== TG O-22:0_18:0_18:1 ==

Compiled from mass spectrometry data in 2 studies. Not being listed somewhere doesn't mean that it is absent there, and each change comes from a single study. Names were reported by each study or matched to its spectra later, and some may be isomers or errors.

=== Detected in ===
• blood plasma (Mus musculus)  1 study
• blood plasma (Rattus norvegicus)  1 study

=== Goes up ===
• after meal vs before meal, control low-fat diet — blood plasma of rats fed a low-fat control diet — 1.6x (n=10)

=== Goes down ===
• high-fat diet vs low-fat control diet, after meal — blood plasma of rats fed a high-fat diet vs blood plasma of rats fed a low-fat control diet — 2x (n=10)